## Adrb3 (Beta-3 adrenergic receptor), Mus musculus

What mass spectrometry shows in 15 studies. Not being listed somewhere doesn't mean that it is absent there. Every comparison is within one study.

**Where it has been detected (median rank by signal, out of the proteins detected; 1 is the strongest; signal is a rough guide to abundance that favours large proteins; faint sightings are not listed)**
• gonadal adipose tissue — no. 1500 of 6400 (1 study)
• adipose tissue — no. 2200 of 6500 (1 study)
• visceral adipose tissue — no. 2200 of 6300 (2 studies, 1500 to 2900)
• brown adipose tissue — no. 2400 of 6000 (5 studies, 1800 to 3000)
• subcutaneous white adipose tissue — no. 2500 of 6100 (3 studies, 1900 to 3300)
• epididymal white adipose tissue — no. 2800 of 6700 (2 studies, 1500 to 4100)
• subcutaneous adipose tissue — no. 2900 of 6200 (2 studies, 1600 to 4200)

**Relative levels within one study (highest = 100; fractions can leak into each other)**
• gonadal adipose tissue 100, subcutaneous white adipose tissue 67

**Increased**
• high-fat diet vs normal chow diet [interscapular brown adipose tissue of mice]: 1.4× (n=4)

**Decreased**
• obese vs lean mice, SEC-isolated AdEVs [adipocyte-derived extracellular vesicles from epididymal white adipose tissue of male C57BL/6J mice, isolated by size-exclusion chromatography]: quantified only in lean SEC (n=4)
• germline Ucp1 knockout vs wild type [brown adipose tissue of adult mice]: 1.5× (n=8)
• cold (5 °C) vs thermoneutral (30 °C), 3 weeks [subcutaneous white adipose tissue of male C57BL/6J mice]: 1.7× (n=5)

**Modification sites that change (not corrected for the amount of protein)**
• S243 phosphorylation (P25962): insulin (100 nM, 10 min) vs no insulin, in MPQ-treated cells [mouse 3T3-L1 adipocytes differentiated in culture]: 1.9× lower (n=4)
• S243 phosphorylation (P25962): TNF vs untreated, both insulin-stimulated [mouse 3T3-L1 adipocytes differentiated in culture]: 2.7× lower (n=4)
• S243 phosphorylation (P25962): TNF vs untreated, both unstimulated [mouse 3T3-L1 adipocytes differentiated in culture]: 2.4× lower (n=4)
• S247 phosphorylation (P25962): insulin (100 nM, 10 min) vs no insulin, in dexamethasone-treated cells [mouse 3T3-L1 adipocytes differentiated in culture]: quantified only in dex insulin (n=4)
• S247 phosphorylation (P25962): chronic insulin vs untreated, both insulin-stimulated [mouse 3T3-L1 adipocytes differentiated in culture]: 3.6× lower (n=4)
• S247 phosphorylation (P25962): dexamethasone vs untreated, both insulin-stimulated [mouse 3T3-L1 adipocytes differentiated in culture]: 35× lower (n=4)
• S247 phosphorylation (P25962): TNF vs untreated, both insulin-stimulated [mouse 3T3-L1 adipocytes differentiated in culture]: 3.3× lower (n=4)
• S247 phosphorylation (P25962): TNF vs untreated, both unstimulated [mouse 3T3-L1 adipocytes differentiated in culture]: 5.2× lower (n=4)
• S250 phosphorylation (P25962): chronic insulin vs untreated, both insulin-stimulated [mouse 3T3-L1 adipocytes differentiated in culture]: 2.2× lower (n=4)
• S250 phosphorylation (P25962): TNF vs untreated, both insulin-stimulated [mouse 3T3-L1 adipocytes differentiated in culture]: 4.1× lower (n=4)
• S250 phosphorylation (P25962): TNF vs untreated, both unstimulated [mouse 3T3-L1 adipocytes differentiated in culture]: 4.2× lower (n=4)
• S383 phosphorylation (P25962): chronic insulin vs untreated, both insulin-stimulated [mouse 3T3-L1 adipocytes differentiated in culture]: 2.6× lower (n=4)
• S383 phosphorylation (P25962): dexamethasone vs untreated, both insulin-stimulated [mouse 3T3-L1 adipocytes differentiated in culture]: 54× lower (n=4)
• S383 phosphorylation (P25962): TNF vs untreated, both insulin-stimulated [mouse 3T3-L1 adipocytes differentiated in culture]: 3.1× lower (n=4)
• S383 phosphorylation (P25962): dexamethasone vs untreated, both unstimulated [mouse 3T3-L1 adipocytes differentiated in culture]: 76× lower (n=4)
• S383 phosphorylation (P25962): TNF vs untreated, both unstimulated [mouse 3T3-L1 adipocytes differentiated in culture]: 4.2× lower (n=4)
• S383 phosphorylation (P25962): 72 h of epiblast-like cell induction vs untreated [mouse embryonic stem cells (E14TG2a) differentiated towards epiblast-like cells]: 24× lower (n=4)